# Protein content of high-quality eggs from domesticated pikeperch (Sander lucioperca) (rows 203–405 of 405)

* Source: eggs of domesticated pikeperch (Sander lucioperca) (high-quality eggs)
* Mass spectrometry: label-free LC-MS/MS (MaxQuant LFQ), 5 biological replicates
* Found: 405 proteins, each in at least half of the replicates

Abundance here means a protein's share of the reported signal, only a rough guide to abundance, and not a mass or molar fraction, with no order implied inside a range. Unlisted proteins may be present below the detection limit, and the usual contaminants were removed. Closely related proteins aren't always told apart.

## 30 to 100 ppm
40S ribosomal protein S6 (XP_031132764.1); hydroxyacyl-coenzyme A dehydrogenase, mitochondrial (XP_031132799.1); WD repeat-containing protein 1 (XP_031133510.1); protein AMBP-like (XP_031133902.1); dolichyl-diphosphooligosaccharide--protein glycosyltransferase subunit 1 (XP_031134177.1); proteasome subunit alpha type-2 (XP_031134202.1); 60S ribosomal protein L15 (XP_031134983.1); 40S ribosomal protein S14 (XP_031135509.1); complement C1q tumor necrosis factor-related protein 3-like (XP_031135812.1); CDGSH iron-sulfur domain-containing protein 1 (XP_031135872.1); dolichyl-diphosphooligosaccharide--protein glycosyltransferase subunit 2 isoform X2 (XP_031136456.1); cytochrome c oxidase subunit 5A, mitochondrial-like (XP_031137473.1); translationally-controlled tumor protein homolog (XP_031137617.1); 60S ribosomal protein L21 (XP_031137756.1); 60S ribosomal protein L13a isoform X1 (XP_031137845.1); protein disulfide-isomerase A4 isoform X2 (XP_031137861.1); proliferation-associated protein 2G4b (XP_031139300.1); nuclear autoantigenic sperm protein isoform X2 (XP_031139776.1); thioredoxin-dependent peroxide reductase, mitochondrial (XP_031140108.1); pyruvate carboxylase, mitochondrial isoform X2 (XP_031140897.1); 60S ribosomal protein L34 (XP_031140999.1); cytochrome c oxidase subunit 4 isoform 2, mitochondrial (XP_031141995.1); L-rhamnose-binding lectin SML-like (XP_031142412.1); ATP synthase F(0) complex subunit B1, mitochondrial (XP_031142421.2); 60S ribosomal protein L14 (XP_031143039.1); protein SET-like (XP_031143192.1); inter-alpha-trypsin inhibitor heavy chain H3-like (XP_031143353.1).
40S ribosomal protein S26 isoform X2 (XP_031143526.1); methylosome protein 50 (XP_031143571.1); zona pellucida protein C (XP_031144491.1); actin, cytoplasmic 1 (XP_031144825.1); 40S ribosomal protein S19 (XP_031144989.2); complement C3-like isoform X2 (XP_031145100.1); importin subunit alpha-8 (XP_031145210.2); ATP synthase subunit d, mitochondrial-like (XP_031145255.1); phosphoglycerate mutase 1b (XP_031145279.1); proteasome subunit alpha type-4-like (XP_031145929.1); 60S ribosomal protein L31 (XP_031147653.1); transcription factor BTF3 homolog 4-like (XP_031149568.1); calreticulin-like (XP_031149750.1); FK506-binding protein 1-like (XP_031149826.1); thioredoxin domain-containing protein 5 (XP_031150408.1); 60S ribosomal protein L24 (XP_031150687.1); myosin-9-like isoform X1 (XP_031150978.2); 40S ribosomal protein S13 (XP_031151099.1); proteasome subunit alpha type-1 (XP_031151128.1); alpha-1-antitrypsin homolog (XP_031151286.1); adenylate kinase 2, mitochondrial (XP_031151483.1); apolipoprotein A-IV-like (XP_031151633.1); 40S ribosomal protein S5 (XP_031151804.1); cytosolic non-specific dipeptidase-like (XP_031152000.1); serine/threonine-protein phosphatase 2A 65 kDa regulatory subunit A beta isoform (XP_031152870.1); low-density lipoprotein receptor-related protein 2-like isoform X1 (XP_031154059.1); ran-specific GTPase-activating protein isoform X1 (XP_031156407.1).
uncharacterized protein LOC116050960 (XP_031157046.1); 40S ribosomal protein S23 (XP_031157251.1); nothepsin (XP_031158363.1); transmembrane 9 superfamily member 2 isoform X1 (XP_031158780.1); neutral alpha-glucosidase AB isoform X3 (XP_031159182.1); glutathione S-transferase, alpha tandem duplicate 1 (XP_031159579.1); alanine--tRNA ligase, cytoplasmic (XP_031159715.1); proteasome subunit alpha type-3 (XP_031160530.1); glycogenin-1 isoform X2 (XP_031160768.1); glutamine--fructose-6-phosphate aminotransferase (XP_031160946.1); putative aminopeptidase W07G4.4 (XP_031161139.1); proliferating cell nuclear antigen (XP_031161144.1); uncharacterized protein LOC116054692 (XP_031162229.1); 26S proteasome regulatory subunit 7 (XP_031162296.1); 26S proteasome non-ATPase regulatory subunit 3 (XP_031162779.1); alpha-aminoadipic semialdehyde dehydrogenase isoform X2 (XP_031162954.1); voltage-dependent anion-selective channel protein 1 (XP_031164043.1); actin, non-muscle 6.2 (XP_031164686.1); 40S ribosomal protein S15a (XP_031165486.1); cold-inducible RNA-binding protein B-like (XP_031165841.1); proteasome subunit beta type-5 (XP_031166431.2); hypoxia up-regulated protein 1 (XP_031166612.1); peroxiredoxin-5, mitochondrial isoform X2 (XP_031166893.1); multifunctional protein ADE2 isoform X3 (XP_031167570.1); 60S ribosomal protein L36 (XP_031167691.1); leukocyte cell-derived chemotaxin-2-like (XP_031168087.1); high mobility group protein B2a (XP_031168944.1).
fibrinogen-like protein 1 (XP_031168951.1); inosine-5-monophosphate dehydrogenase 1b isoform X7 (XP_031169103.1); propionyl-CoA carboxylase alpha chain, mitochondrial (XP_031169647.1); plasminogen (XP_031169706.1); 26S proteasome regulatory subunit 6A (XP_031170170.1); proteasome subunit beta type-1 (XP_031170250.1); glutamate dehydrogenase 1b (XP_031171222.1); solute carrier family 25 member 3a isoform X1 (XP_031172772.1); L-lactate dehydrogenase B-A chain (XP_031172773.1); importin subunit beta-1 isoform X2 (XP_031172816.1); ATP synthase subunit alpha, mitochondrial (XP_031173619.1); SERPINE1 mRNA binding protein 1a isoform X4 (XP_031173919.1); retinoid-inducible serine carboxypeptidase (XP_031174041.1); 60S ribosomal protein L23 (XP_031174272.1); oogenesis-related isoform X2 (XP_031174292.1); prohibitin (XP_031174886.1); stress-70 protein, mitochondrial (XP_031175143.1); prohibitin-2a (XP_031175686.1); prothrombin (XP_031175699.1); sphingomyelin phosphodiesterase (XP_031175953.1); fascin actin-bundling protein 1a (XP_031176549.1); elongation factor Tu, mitochondrial (XP_031176630.1); rho GDP-dissociation inhibitor 1 (XP_031176919.1); 40S ribosomal protein S17 (XP_031177062.1); calmodulin-1a (XP_031177145.1); alpha-1-antitrypsin-like protein CM55-SI (XP_031177362.1); superoxide dismutase (XP_031178139.1).
trifunctional enzyme subunit beta, mitochondrial (XP_031178236.1); insulin-like growth factor 2 mRNA-binding protein 3 isoform X2 (XP_031179030.1); 60S ribosomal protein L12 isoform X2 (XP_031179576.1); prosaposin isoform X3 (XP_035848115.1); clumping factor A-like (XP_035848874.1); uncharacterized protein LOC116049022 isoform X3 (XP_035849388.1); complement factor D (XP_035850587.1); 26S proteasome regulatory subunit 4 (XP_035850962.1); histone H3-like centromeric protein CSE4 (XP_035852282.1); hsc70-interacting protein (XP_035852721.1); coagulation factor XIII A chain-like isoform X1 (XP_035854943.1); cadherin-23-like (XP_035857333.1); enolase 1b, (alpha) isoform X2 (XP_035858153.1); death associated protein 1b isoform X2 (XP_035860425.1); uncharacterized protein LOC116037250 (XP_035860844.1); 26S proteasome non-ATPase regulatory subunit 1 (XP_035863437.1); serine--tRNA ligase, cytoplasmic (XP_035864087.1); clathrin, heavy chain a (Hc) isoform X5 (XP_035864895.1); dipeptidyl peptidase 3 (XP_035864944.1).

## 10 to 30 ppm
ATP synthase F0 subunit 8 (mitochondrion) (AJF23007.1); DNA replication licensing factor MCM2 (XP_031133104.1); N-acylsphingosine amidohydrolase (acid ceramidase) 1b (XP_031133523.1); 26S proteasome non-ATPase regulatory subunit 6 (XP_031133803.1); ribose-5-phosphate isomerase (XP_031136225.2); zona pellucida sperm-binding protein 3-like isoform X2 (XP_031137066.1); V-type proton ATPase subunit G 1 (XP_031137251.1); aspartate--tRNA ligase, cytoplasmic (XP_031137552.1); glycine--tRNA ligase (XP_031137966.1); antihemorrhagic factor cHLP-B (XP_031138279.1); ubiquitin carboxyl-terminal hydrolase isozyme L5 isoform X1 (XP_031138291.1); thymus-specific serine protease (XP_031139483.1); 26S proteasome non-ATPase regulatory subunit 2 (XP_031139503.1); myosin light polypeptide 6 isoform X5 (XP_031139708.1); peptidyl-prolyl cis-trans isomerase FKBP2 (XP_031139792.1); hyaluronan-binding protein 2 (XP_031140202.1).
NSFL1 cofactor p47 (XP_031142554.1); 26S proteasome non-ATPase regulatory subunit 8 (XP_031142841.2); protein B4 isoform X2 (XP_031143454.1); alcohol dehydrogenase 1 (XP_031144460.1); N-acetylneuraminic acid synthase a (XP_031145235.1); 26S proteasome non-ATPase regulatory subunit 12 (XP_031145264.1); thioredoxin (XP_031145745.1); acidic mammalian chitinase-like (XP_031146118.2); NADH-ubiquinone oxidoreductase 75 kDa subunit, mitochondrial-like (XP_031148003.1); 26S proteasome non-ATPase regulatory subunit 7 (XP_031149352.2); ubiquitin-conjugating enzyme E2 variant 2 isoform X1 (XP_031149934.1); alpha-2-HS-glycoprotein-like (XP_031150276.1); complement factor H-like isoform X2 (XP_031150279.1); profilin-2-like isoform X2 (XP_031150305.1); 40S ribosomal protein S27.1 isoform X2 (XP_031151895.1); 2-iminobutanoate/2-iminopropanoate deaminase-like isoform X2 (XP_031152085.1).
retinol dehydrogenase 12, like (XP_031153607.1); Y-box-binding protein 2-A isoform X2 (XP_031154286.2); IgGFc-binding protein-like (XP_031154776.2); 40S ribosomal protein S10 isoform X1 (XP_031157792.1); alpha-actinin-4 isoform X4 (XP_031160021.1); methylosome subunit pICln isoform X2 (XP_031160080.1); rab GDP dissociation inhibitor beta (XP_031162047.1); inorganic pyrophosphatase (XP_031162172.2); 40S ribosomal protein S24 isoform X3 (XP_031162209.1); 26S proteasome non-ATPase regulatory subunit 14 (XP_031162236.1); DNA replication licensing factor MCM6 (XP_031162698.1); glycogen phosphorylase, liver form (XP_031165716.1); protein arginine N-methyltransferase 5 (XP_031166426.1); 60S ribosomal protein L22 isoform X2 (XP_031167491.1); peroxiredoxin-6 (XP_031167743.1); staphylococcal nuclease domain-containing protein 1 (XP_031169575.1).
astacin-like metalloprotease toxin 5 isoform X2 (XP_031169724.1); methenyltetrahydrofolate synthase domain-containing protein (XP_031170057.1); tropomyosin alpha-4 chain-like isoform X8 (XP_031170150.1); glucose-6-phosphate isomerase a isoform X1 (XP_031170412.1); 60S ribosomal protein L38 (XP_031171439.1); complement component C9 isoform X2 (XP_031173481.1); histidine--tRNA ligase isoform X2 (XP_031175422.1); proteasome subunit beta type-4 isoform X2 (XP_031175731.1); V-type proton ATPase catalytic subunit A-like (XP_031176157.1); importin subunit alpha-1 (XP_031176848.1); protein disulfide-isomerase A6 isoform X2 (XP_031178408.1); glycerol-3-phosphate dehydrogenase 1-like protein (XP_031178713.1); 26S proteasome non-ATPase regulatory subunit 13 (XP_031179555.1); 60S ribosomal protein L28 isoform X2 (XP_035847546.1); uncharacterized protein LOC116035939 isoform X1 (XP_035849307.1); galectin-1-like isoform X2 (XP_035852487.1).
trifunctional purine biosynthetic protein adenosine-3 (XP_035854590.1); probable ATP-dependent RNA helicase ddx6 (XP_035857296.1); UPF0160 protein MYG1, mitochondrial (XP_035858205.1); zona pellucida glycoprotein d isoform X2 (XP_035859094.1); heat shock 70 kDa protein 4b isoform X2 (XP_035859197.1); ADP-ribosylation factor 1 (XP_035860747.1); pyruvate kinase PKLR isoform X3 (XP_035862297.1); acetyl-CoA acetyltransferase, mitochondrial (XP_035864821.1).

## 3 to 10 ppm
iduronate 2-sulfatase isoform X1 (XP_031136048.1); exportin-2 (XP_031143578.1); SUB1 regulator of transcription b isoform X2 (XP_031156354.1); dihydrolipoyllysine-residue succinyltransferase component of 2-oxoglutarate dehydrogenase complex, mitochondrial isoform X3 (XP_035850512.1).